**Proteome changes in immortalized mouse macrophages after Pam3CSK4 stimulation (rows 1–269 of 539)**

Immortalized mouse bone-marrow-derived macrophages were exposed to Pam3CSK4 for 6 hours and compared with unstimulated cells. Pam3CSK4 is a synthetic triacylated lipopeptide that activates the TLR2/TLR1 receptor pair and NF-κB signalling. In this study it served as the priming step for non-canonical inflammasome activation.

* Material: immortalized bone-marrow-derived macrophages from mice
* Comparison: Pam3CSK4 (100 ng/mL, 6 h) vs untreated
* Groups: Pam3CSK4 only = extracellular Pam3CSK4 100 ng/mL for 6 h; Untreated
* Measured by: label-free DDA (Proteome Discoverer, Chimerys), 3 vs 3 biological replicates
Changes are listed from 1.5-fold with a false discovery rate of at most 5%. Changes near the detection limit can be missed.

Of 4155 proteins tested, 283 were higher and 256 lower in “Pam3CSK4 only” than in “Untreated”.

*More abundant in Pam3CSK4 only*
Gene,Accession,Protein name,Factor,Same direction in
Saa3,P04918,Serum amyloid A-3 protein,63-fold,3/3
Pstpip2,Q99M15,Proline-serine-threonine phosphatase-interacting protein 2,13-fold,3/3
Ptma,P26350,Prothymosin alpha,12-fold,3/3
Cmc2,Q8K199,COX assembly mitochondrial protein 2 homolog,9.5-fold,3/3
Trmt10a,Q8C1Z8,tRNA methyltransferase 10 homolog A,9.4-fold,3/3
Ube2d2,P62838,Ubiquitin-conjugating enzyme E2 D2,8.7-fold,3/3
S100a6,P14069,Protein S100-A6,8.2-fold,3/3
Dok3,Q9QZK7,Docking protein 3,7.9-fold,3/3
Arglu1,Q3UL36,Arginine and glutamate-rich protein 1,7.5-fold,3/3
Igtp,Q9DCE9,Immunity-related GTPase family M protein 3,7.4-fold,3/3
Glrx,Q9QUH0,Glutaredoxin-1,7.4-fold,3/3
Ell,O08856,RNA polymerase II elongation factor ELL,7-fold,3/3
Adrm1,Q9JKV1,Proteasomal ubiquitin receptor ADRM1,6.4-fold,3/3
Ifit1,Q64282,Antiviral innate immune response effector IFIT1,6-fold,3/3
Acod1,P54987,Cis-aconitate decarboxylase,5.9-fold,3/3
Cth,Q8VCN5,Cystathionine gamma-lyase,5.8-fold,3/3
Arg1,Q61176,Arginase-1,5.7-fold,3/3
Il1rn,P25085,Interleukin-1 receptor antagonist protein,5.6-fold,3/3
Pyhin1,Q8BV49,Pyrin and HIN domain-containing protein 1,5.5-fold,3/3
Mettl1,Q9Z120,tRNA (guanine-N(7)-)-methyltransferase,5-fold,3/3
Diaph2,O70566,Protein diaphanous homolog 2,4.9-fold,3/3
Akt1s1,Q9D1F4,Proline-rich AKT1 substrate 1,4.6-fold,3/3
Mif,P34884,Macrophage migration inhibitory factor,4.6-fold,3/3
Isg20,Q9JL16,Interferon-stimulated gene 20 kDa protein,4.4-fold,3/3
Tut7,Q5BLK4,Terminal uridylyltransferase 7,4.3-fold,3/3
Bbx,Q8VBW5,HMG box transcription factor BBX,4.2-fold,3/3
Impact,O55091,Protein IMPACT,4.2-fold,3/3
Cul4b,A2A432,Cullin-4B,4.2-fold,3/3
Trappc9,Q3U0M1,Trafficking protein particle complex subunit 9,4-fold,3/3
Kctd12,Q6WVG3,BTB/POZ domain-containing protein KCTD12,4-fold,3/3
Ifih1,Q8R5F7,Interferon-induced helicase C domain-containing protein 1,3.9-fold,3/3
Cwc15,Q9JHS9,Spliceosome-associated protein CWC15 homolog,3.9-fold,3/3
Cebpb,P28033,CCAAT/enhancer-binding protein beta,3.9-fold,3/3
Chid1,Q922Q9,Chitinase domain-containing protein 1,3.9-fold,3/3
Pdia5,Q921X9,Protein disulfide-isomerase A5,3.9-fold,3/3
Dpcd,Q8BPA8,Protein DPCD,3.9-fold,3/3
Ifit2,Q64112,Interferon-induced protein with tetratricopeptide repeats 2,3.9-fold,3/3
Cfl2,P45591,Cofilin-2,3.9-fold,2/2
Rplp1,P47955,Large ribosomal subunit protein P1,3.8-fold,3/3
Ak6,Q8VCP8,Adenylate kinase isoenzyme 6,3.8-fold,3/3
Slc15a3,Q8BPX9,Solute carrier family 15 member 3,3.8-fold,3/3
Golim4,Q8BXA1,Golgi integral membrane protein 4,3.8-fold,3/3
Siglec1,Q62230,Sialoadhesin,3.8-fold,3/3
Hps3,Q91VB4,BLOC-2 complex member HPS3,3.7-fold,3/3
Sqstm1,Q64337,Sequestosome-1,3.6-fold,3/3
Tbc1d1,Q60949,TBC1 domain family member 1,3.6-fold,3/3
Ca13,Q9D6N1,Carbonic anhydrase 13,3.5-fold,3/3
Igf2bp2,Q5SF07,Insulin-like growth factor 2 mRNA-binding protein 2,3.5-fold,3/3
Fabp4,P04117,"Fatty acid-binding protein, adipocyte",3.5-fold,3/3
Hmox1,P14901,Heme oxygenase 1,3.5-fold,3/3
Arb2a,Q3TNH5,Cotranscriptional regulator ARB2A,3.4-fold,2/2
Prrc2c,Q3TLH4,Protein PRRC2C,3.4-fold,3/3
Isg15,Q64339,Ubiquitin-like protein ISG15,3.3-fold,3/3
Ggct,Q9D7X8,Gamma-glutamylcyclotransferase,3.2-fold,3/3
Med24,Q99K74,Mediator of RNA polymerase II transcription subunit 24,3.2-fold,3/3
Marcks,P26645,Myristoylated alanine-rich C-kinase substrate,3.2-fold,3/3
Ccl9,P51670,C-C motif chemokine 9,3.2-fold,3/3
Mlkl,Q9D2Y4,Mixed lineage kinase domain-like protein,3.1-fold,3/3
Map4,P27546,Microtubule-associated protein 4,3.1-fold,3/3
Ehd1,Q9WVK4,EH domain-containing protein 1,3.1-fold,3/3
Tapbp,Q9R233,Tapasin,3.1-fold,3/3
Pi4k2a,Q2TBE6,Phosphatidylinositol 4-kinase type 2-alpha,3.1-fold,3/3
Def6,Q8C2K1,Differentially expressed in FDCP 6,3-fold,3/3
Sbno1,Q689Z5,Protein strawberry notch homolog 1,3-fold,3/3
Usp36,B1AQJ2,Ubiquitin carboxyl-terminal hydrolase 36,3-fold,3/3
Fuca2,Q99KR8,Plasma alpha-L-fucosidase,2.9-fold,3/3
Lrrc59,Q922Q8,Leucine-rich repeat-containing protein 59,2.9-fold,3/3
Rrp15,Q9CYX7,RRP15-like protein,2.9-fold,3/3
Kctd10,Q922M3,BTB/POZ domain-containing adapter for CUL3-mediated RhoA degradation protein 3,2.9-fold,3/3
Rilpl2,Q99LE1,RILP-like protein 2,2.9-fold,3/3
Bcat1,P24288,"Branched-chain-amino-acid aminotransferase, cytosolic",2.9-fold,3/3
Arf5,P84084,ADP-ribosylation factor 5,2.9-fold,3/3
Kif1c,O35071,Kinesin-like protein KIF1C,2.8-fold,3/3
Gsr,P47791,"Glutathione reductase, mitochondrial",2.8-fold,3/3
Ylpm1,Q9R0I7,YLP motif-containing protein 1,2.8-fold,3/3
Hmox2,O70252,Heme oxygenase 2,2.8-fold,3/3
Cnot11,Q9CWN7,CCR4-NOT transcription complex subunit 11,2.7-fold,3/3
Alox5ap,P30355,Arachidonate 5-lipoxygenase-activating protein,2.7-fold,3/3
Rac2,Q05144,Ras-related C3 botulinum toxin substrate 2,2.7-fold,3/3
Bri3bp,Q8BXV2,BRI3-binding protein,2.7-fold,3/3
Scyl2,Q8CFE4,SCY1-like protein 2,2.7-fold,3/3
Eif1ax,Q8BMJ3,"Eukaryotic translation initiation factor 1A, X-chromosomal",2.6-fold,3/3
Prdx5,P99029,"Peroxiredoxin-5, mitochondrial",2.6-fold,3/3
Ddx10,Q80Y44,Probable ATP-dependent RNA helicase DDX10,2.6-fold,3/3
Flot1,O08917,Flotillin-1,2.6-fold,3/3
Ikbke,Q9R0T8,Inhibitor of nuclear factor kappa-B kinase subunit epsilon,2.6-fold,3/3
Rpl26,P61255,Large ribosomal subunit protein uL24,2.6-fold,3/3
Stk10,O55098,Serine/threonine-protein kinase 10,2.6-fold,3/3
Atg101,Q9D8Z6,Autophagy-related protein 101,2.5-fold,3/3
Cltb,Q6IRU5,Clathrin light chain B,2.5-fold,3/3
Arap1,Q4LDD4,"Arf-GAP with Rho-GAP domain, ANK repeat and PH domain-containing protein 1",2.5-fold,3/3
Sash1,P59808,SAM and SH3 domain-containing protein 1,2.5-fold,3/3
Sod2,P09671,"Superoxide dismutase [Mn], mitochondrial",2.5-fold,3/3
Brat1,Q8C3R1,Integrator complex assembly factor BRAT1,2.5-fold,3/3
Oasl1,Q8VI94,2'-5'-oligoadenylate synthase-like protein 1,2.5-fold,3/3
Leng8,Q8CBY3,Leukocyte receptor cluster member 8 homolog,2.5-fold,3/3
Rpl14,Q9CR57,Large ribosomal subunit protein eL14,2.5-fold,3/3
Gtf2e2,Q9D902,General transcription factor IIE subunit 2,2.4-fold,3/3
Gk,Q64516,Glycerol kinase,2.4-fold,3/3
Pstpip1,P97814,Proline-serine-threonine phosphatase-interacting protein 1,2.4-fold,3/3
Rpl29,P47915,Large ribosomal subunit protein eL29,2.4-fold,3/3
Msr1,P30204,Macrophage scavenger receptor types I and II,2.4-fold,3/3
Pik3ap1,Q9EQ32,Phosphoinositide 3-kinase adapter protein 1,2.4-fold,3/3
Dgkh,D3YXJ0,Diacylglycerol kinase eta,2.4-fold,3/3
Metap1,Q8BP48,Methionine aminopeptidase 1,2.4-fold,3/3
Cmpk2,Q3U5Q7,"UMP-CMP kinase 2, mitochondrial",2.4-fold,3/3
Spp1,P10923,Osteopontin,2.4-fold,3/3
Map7d1,A2AJI0,MAP7 domain-containing protein 1,2.4-fold,3/3
Pld3,O35405,5'-3' exonuclease PLD3,2.4-fold,3/3
Fntb,Q8K2I1,Protein farnesyltransferase subunit beta,2.3-fold,3/3
Parp14,Q2EMV9,Protein mono-ADP-ribosyltransferase PARP14,2.3-fold,3/3
Gipc1,Q9Z0G0,PDZ domain-containing protein GIPC1,2.3-fold,3/3
Wdfy3,Q6VNB8,WD repeat and FYVE domain-containing protein 3,2.3-fold,3/3
Rel,P15307,Proto-oncogene c-Rel,2.3-fold,3/3
Atad3a,Q925I1,ATPase family AAA domain-containing protein 3A,2.3-fold,3/3
Tep1,P97499,Telomerase protein component 1,2.3-fold,3/3
Myo1e,E9Q634,Unconventional myosin-Ie,2.3-fold,3/3
Cwc25,Q9DBF7,Pre-mRNA-splicing factor CWC25 homolog,2.3-fold,3/3
Tango6,Q8C3S2,Transport and Golgi organization protein 6 homolog,2.3-fold,3/3
Acsl1,P41216,Long-chain-fatty-acid--CoA ligase 1,2.2-fold,3/3
Plek,Q9JHK5,Pleckstrin,2.2-fold,3/3
Slc4a7,Q8BTY2,Sodium bicarbonate cotransporter 3,2.2-fold,3/3
Micall2,Q3TN34,MICAL-like protein 2,2.2-fold,3/3
Ube2m,P61082,NEDD8-conjugating enzyme Ubc12,2.2-fold,3/3
Dhx58,Q99J87,ATP-dependent RNA helicase DHX58,2.2-fold,3/3
Agap3,Q8VHH5,"Arf-GAP with GTPase, ANK repeat and PH domain-containing protein 3",2.2-fold,3/3
Hck,P08103,Tyrosine-protein kinase HCK,2.2-fold,3/3
Tnfaip8,Q921Z5,Tumor necrosis factor alpha-induced protein 8,2.2-fold,3/3
Skap2,Q3UND0,Src kinase-associated phosphoprotein 2,2.2-fold,3/3

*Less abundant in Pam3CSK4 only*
Gene,Accession,Description,Factor,Same direction in
Acsf3,Q3URE1,"Malonate--CoA ligase ACSF3, mitochondrial",11-fold,2/2
Ndrg2,Q9QYG0,Protein NDRG2,9.8-fold,3/3
Clec10a,P49300,C-type lectin domain family 10 member A,9.6-fold,3/3
Klhl9,Q6ZPT1,Kelch-like protein 9,9.2-fold,2/2
Wdhd1,P59328,WD repeat and HMG-box DNA-binding protein 1,7.6-fold,3/3
Ptpn2,Q06180,Tyrosine-protein phosphatase non-receptor type 2,7.6-fold,3/3
Mob4,Q6PEB6,MOB-like protein phocein,7.6-fold,3/3
Acsf2,Q8VCW8,"Medium-chain acyl-CoA ligase ACSF2, mitochondrial",7.4-fold,3/3
Nelfcd,Q922L6,Negative elongation factor D,6.3-fold,2/2
Ly9,Q01965,T-lymphocyte surface antigen Ly-9,5.7-fold,3/3
Ifi205a,Q8CGE8,Interferon-activable protein 205-A,5.6-fold,2/2
Itga4,Q00651,Integrin alpha-4,5-fold,3/3
Alcam,Q61490,CD166 antigen,5-fold,3/3
Uqcc1,Q9CWU6,Ubiquinol-cytochrome c reductase complex assembly factor 1,4.8-fold,3/3
Ivd,Q9JHI5,"Isovaleryl-CoA dehydrogenase, mitochondrial",4.8-fold,3/3
Sars2,Q9JJL8,"Serine--tRNA ligase, mitochondrial",4.7-fold,2/2
Nudt16,Q6P3D0,U8 snoRNA-decapping enzyme,4.6-fold,3/3
Nsd2,Q8BVE8,Histone-lysine N-methyltransferase NSD2,4.5-fold,2/2
Fech,P22315,"Ferrochelatase, mitochondrial",4.4-fold,3/3
Pak1,O88643,Serine/threonine-protein kinase PAK 1,4.3-fold,2/2
Ndufa9,Q9DC69,"NADH dehydrogenase [ubiquinone] 1 alpha subcomplex subunit 9, mitochondrial",4.2-fold,3/3
Sumf2,Q8BPG6,Inactive C-alpha-formylglycine-generating enzyme 2,4.2-fold,3/3
Acot13,Q9CQR4,Acyl-coenzyme A thioesterase 13,4-fold,3/3
Phf5a,P83870,PHD finger-like domain-containing protein 5A,3.9-fold,3/3
Plau,P06869,Urokinase-type plasminogen activator,3.9-fold,3/3
Pex7,P97865,Peroxisomal targeting signal 2 receptor,3.9-fold,2/2
Pcyox1l,Q8C7K6,Prenylcysteine oxidase 1-like,3.8-fold,3/3
Gtf3c4,Q8BMQ2,General transcription factor 3C polypeptide 4,3.8-fold,3/3
Etfdh,Q921G7,"Electron transfer flavoprotein-ubiquinone oxidoreductase, mitochondrial",3.7-fold,3/3
Gstz1,Q9WVL0,Maleylacetoacetate isomerase,3.7-fold,3/3
Sdad1,Q80UZ2,Protein SDA1 homolog,3.7-fold,3/3
Mrpl14,Q9D1I6,Large ribosomal subunit protein uL14m,3.7-fold,3/3
Abhd14b,Q8VCR7,Putative protein-lysine deacylase ABHD14B,3.7-fold,2/2
Wdr74,Q8VCG3,WD repeat-containing protein 74,3.6-fold,3/3
Mical1,Q8VDP3,[F-actin]-monooxygenase MICAL1,3.6-fold,3/3
Qtrt2,B8ZXI1,Queuine tRNA-ribosyltransferase accessory subunit 2,3.5-fold,3/3
Ubr7,Q8BU04,Putative E3 ubiquitin-protein ligase UBR7,3.5-fold,3/3
Ctnna1,P26231,Catenin alpha-1,3.5-fold,2/2
Irf2bp1,Q8R3Y8,Interferon regulatory factor 2-binding protein 1,3.5-fold,3/3
Cox6c,Q9CPQ1,Cytochrome c oxidase subunit 6C,3.5-fold,3/3
Pccb,Q99MN9,"Propionyl-CoA carboxylase beta chain, mitochondrial",3.4-fold,3/3
Camkk2,Q8C078,Calcium/calmodulin-dependent protein kinase kinase 2,3.3-fold,3/3
Eci1,P42125,"Enoyl-CoA delta isomerase 1, mitochondrial",3.3-fold,3/3
Paxbp1,P58501,PAX3- and PAX7-binding protein 1,3.3-fold,3/3
Atp5mg,Q9CPQ8,"ATP synthase F(0) complex subunit g, mitochondrial",3.2-fold,3/3
Nme4,Q9WV84,"Nucleoside diphosphate kinase, mitochondrial",3.2-fold,3/3
Nt5c3a,Q9D020,Cytosolic 5'-nucleotidase 3A,3.2-fold,3/3
Sulf2,Q8CFG0,Extracellular sulfatase Sulf-2,3.2-fold,3/3
Gatm,Q9D964,"Glycine amidinotransferase, mitochondrial",3.1-fold,3/3
Mrpl41,Q9CQN7,Large ribosomal subunit protein mL41,3-fold,2/2
Lactb,Q9EP89,"Serine beta-lactamase-like protein LACTB, mitochondrial",3-fold,3/3
Ptprc,P06800,Receptor-type tyrosine-protein phosphatase C,3-fold,3/3
Gigyf2,Q6Y7W8,GRB10-interacting GYF protein 2,3-fold,3/3
Sos1,Q62245,Son of sevenless homolog 1,3-fold,2/2
Rcsd1,Q3UZA1,CapZ-interacting protein,3-fold,3/3
Pola1,P33609,DNA polymerase alpha catalytic subunit,3-fold,3/3
Pold3,Q9EQ28,DNA polymerase delta subunit 3,2.9-fold,3/3
Ldlr,P35951,Low-density lipoprotein receptor,2.9-fold,3/3
Ndufs1,Q91VD9,"NADH-ubiquinone oxidoreductase 75 kDa subunit, mitochondrial",2.9-fold,3/3
Cep85,Q8BMK0,Centrosomal protein of 85 kDa,2.9-fold,2/2
Clpx,Q9JHS4,"ATP-dependent clpX-like chaperone, mitochondrial",2.9-fold,3/3
Oxnad1,Q8VE38,Oxidoreductase NAD-binding domain-containing protein 1,2.9-fold,2/2
Ndufa5,Q9CPP6,NADH dehydrogenase [ubiquinone] 1 alpha subcomplex subunit 5,2.8-fold,3/3
Rbm7,Q9CQT2,RNA-binding protein 7,2.8-fold,3/3
Mknk1,O08605,MAP kinase-interacting serine/threonine-protein kinase 1,2.8-fold,3/3
Rftn1,Q6A0D4,Raftlin,2.8-fold,3/3
Rbbp9,O88851,Serine hydrolase RBBP9,2.8-fold,3/3
Mrpl28,Q9D1B9,Large ribosomal subunit protein bL28m,2.8-fold,3/3
Cd48,P18181,CD48 antigen,2.8-fold,2/2
Ercc6l,Q8BHK9,DNA excision repair protein ERCC-6-like,2.8-fold,3/3
Uhrf1,Q8VDF2,E3 ubiquitin-protein ligase UHRF1,2.8-fold,3/3
Hint2,Q9D0S9,Adenosine 5'-monophosphoramidase HINT2,2.8-fold,2/2
Mrpl1,Q99N96,Large ribosomal subunit protein uL1m,2.8-fold,3/3
Nudt16l1,Q8VHN8,Tudor-interacting repair regulator protein,2.8-fold,3/3
Mrpl39,Q9JKF7,Large ribosomal subunit protein mL39,2.8-fold,3/3
Mrpl40,Q9Z2Q5,Large ribosomal subunit protein mL40,2.7-fold,3/3
Tsfm,Q9CZR8,"Elongation factor Ts, mitochondrial",2.7-fold,3/3
Syngr1,O55100,Synaptogyrin-1,2.7-fold,3/3
Ndufs3,Q9DCT2,"NADH dehydrogenase [ubiquinone] iron-sulfur protein 3, mitochondrial",2.7-fold,3/3
Mapk9,Q9WTU6,Mitogen-activated protein kinase 9,2.7-fold,3/3
Chaf1b,Q9D0N7,Chromatin assembly factor 1 subunit B,2.7-fold,3/3
Glrx5,Q80Y14,"Glutaredoxin-related protein 5, mitochondrial",2.7-fold,3/3
Slc16a1,P53986,Monocarboxylate transporter 1,2.7-fold,3/3
Kifc1,Q9QWT9,Kinesin-like protein KIFC1,2.6-fold,3/3
Ndufs2,Q91WD5,"NADH dehydrogenase [ubiquinone] iron-sulfur protein 2, mitochondrial",2.6-fold,3/3
Ndufv1,Q91YT0,"NADH dehydrogenase [ubiquinone] flavoprotein 1, mitochondrial",2.6-fold,3/3
Tomm40,Q9QYA2,Mitochondrial import receptor subunit TOM40 homolog,2.6-fold,3/3
Sting1,Q3TBT3,Stimulator of interferon genes protein,2.6-fold,2/2
Ndufs6,P52503,"NADH dehydrogenase [ubiquinone] iron-sulfur protein 6, mitochondrial",2.6-fold,3/3
Mrps31,Q61733,Small ribosomal subunit protein mS31,2.6-fold,3/3
Acaa2,Q8BWT1,"3-ketoacyl-CoA thiolase, mitochondrial",2.6-fold,3/3
Fgfr1op2,Q9CRA9,FGFR1 oncogene partner 2 homolog,2.6-fold,3/3
Pals2,Q9JLB0,Protein PALS2,2.5-fold,3/3
Nudt21,Q9CQF3,Cleavage and polyadenylation specificity factor subunit 5,2.5-fold,3/3
Cd44,P15379,CD44 antigen,2.5-fold,2/2
Atp5pd,Q9DCX2,"ATP synthase peripheral stalk subunit d, mitochondrial",2.5-fold,3/3
Grsf1,Q8C5Q4,G-rich sequence factor 1,2.5-fold,2/2
Actr8,Q8R2S9,Actin-related protein 8,2.4-fold,2/2
Cd300a,Q6SJQ0,CMRF35-like molecule 8,2.4-fold,3/3
Zw10,O54692,Centromere/kinetochore protein zw10 homolog,2.4-fold,3/3
Hadhb,Q99JY0,"Trifunctional enzyme subunit beta, mitochondrial",2.3-fold,3/3
Cst3,P21460,Cystatin-C,2.3-fold,3/3
Tbrg4,Q91YM4,FAST kinase domain-containing protein 4,2.3-fold,3/3
Itga6,Q61739,Integrin alpha-6,2.3-fold,3/3
Rsbn1,Q80T69,Lysine-specific demethylase 9,2.3-fold,3/3
Tm9sf2,P58021,Transmembrane 9 superfamily member 2,2.3-fold,3/3
Akr7a2,Q8CG76,Aflatoxin B1 aldehyde reductase member 2,2.3-fold,3/3
Cmss1,Q9CZT6,Protein CMSS1,2.3-fold,3/3
Vamp4,O70480,Vesicle-associated membrane protein 4,2.2-fold,3/3
Ubxn7,Q6P5G6,UBX domain-containing protein 7,2.2-fold,3/3
Suclg2,Q9Z2I8,"Succinate--CoA ligase [GDP-forming] subunit beta, mitochondrial",2.2-fold,3/3
Arsb,P50429,Arylsulfatase B,2.2-fold,3/3
Lsp1,P19973,Lymphocyte-specific protein 1,2.2-fold,3/3
Clns1a,Q61189,Methylosome subunit pICln,2.2-fold,3/3
Rrm1,P07742,Ribonucleoside-diphosphate reductase large subunit,2.2-fold,3/3
Timm50,Q9D880,Mitochondrial import inner membrane translocase subunit TIM50,2.2-fold,3/3
Kif11,Q6P9P6,Kinesin-like protein KIF11,2.2-fold,3/3
Mphosph6,Q9D1Q1,M-phase phosphoprotein 6,2.2-fold,3/3
Man2b1,O09159,Lysosomal alpha-mannosidase,2.2-fold,3/3
Trpv2,Q9WTR1,Transient receptor potential cation channel subfamily V member 2,2.2-fold,3/3
Dnase2,P56542,Deoxyribonuclease-2-alpha,2.2-fold,3/3
Zfyve19,Q9DAZ9,Abscission/NoCut checkpoint regulator,2.1-fold,3/3
Gls,D3Z7P3,"Glutaminase kidney isoform, mitochondrial",2.1-fold,3/3
Pcca,Q91ZA3,"Propionyl-CoA carboxylase alpha chain, mitochondrial",2.1-fold,3/3
Slirp,Q9D8T7,"SRA stem-loop-interacting RNA-binding protein, mitochondrial",2.1-fold,3/3
Ndufv2,Q9D6J6,"NADH dehydrogenase [ubiquinone] flavoprotein 2, mitochondrial",2.1-fold,3/3
Spast,Q9QYY8,Spastin,2.1-fold,3/3
Wdr48,Q8BH57,WD repeat-containing protein 48,2.1-fold,3/3

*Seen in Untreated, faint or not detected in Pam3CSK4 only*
Gene name,Protein id,Protein name,Replicates detected
Fgd2,Q8BY35,"FYVE, RhoGEF and PH domain-containing protein 2",3/3
Aldh4a1,Q8CHT0,"Delta-1-pyrroline-5-carboxylate dehydrogenase, mitochondrial",3/3
Decr1,Q9CQ62,"2,4-dienoyl-CoA reductase [(3E)-enoyl-CoA-producing], mitochondrial",3/3
Mrpl47,Q8K2Y7,Large ribosomal subunit protein uL29m,3/3
Med12,A2AGH6,Mediator of RNA polymerase II transcription subunit 12,3/3
Ttc9c,Q810A3,Tetratricopeptide repeat protein 9C,3/3
E2f4,Q8R0K9,Transcription factor E2F4,3/3
Rhot1,Q8BG51,Mitochondrial Rho GTPase 1,3/3
Gmeb2,P58929,Glucocorticoid modulatory element-binding protein 2,3/3
Scarb2,O35114,Lysosome membrane protein 2,3/3
Gfm2,Q8R2Q4,"Ribosome-releasing factor 2, mitochondrial",3/3
Xrcc4,Q924T3,DNA repair protein XRCC4,3/3

Classic inflammatory products rise, including serum amyloid A3 (Saa3), cis-aconitate decarboxylase (Acod1, which makes itaconate), IL-1 receptor antagonist, arginase-1 and interferon-stimulated proteins such as IFIT1, ISG20 and Igtp. Among the falling proteins are several mitochondrial enzymes (Acsf2, Acsf3, Ivd, Ndufa9, Fech) and DNA-replication or cell-cycle proteins (Cdk1, Mcm2, Wdhd1).